# TBP2 – 26S proteasome regulatory subunit 4 homolog in Oryza sativa

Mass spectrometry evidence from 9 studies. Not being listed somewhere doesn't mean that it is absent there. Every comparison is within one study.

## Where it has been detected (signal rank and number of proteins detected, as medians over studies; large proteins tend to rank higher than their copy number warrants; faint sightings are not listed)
seedling	no. 470 of 4200 (1 study)
shoot	no. 560 of 4300 (1 study)
shoot (Oryza sativa with Rhizoctonia solani)	no. 560 of 4300 (1 study)
seed	no. 720 of 6000 (1 study)
leaf (Oryza sativa with Magnaporthe oryzae)	no. 480 of 2300 (1 study)
leaf	no. 900 of 6800 (6 studies, 480 to 5400)
anther	no. 460 of 1700 (1 study)

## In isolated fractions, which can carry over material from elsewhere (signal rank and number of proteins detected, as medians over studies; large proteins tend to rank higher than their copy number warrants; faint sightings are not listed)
shoot, extracellular vesicles	no. 840 of 3900 (1 study)
shoot, extracellular vesicles (Oryza sativa with Rhizoctonia solani)	no. 890 of 3300 (1 study)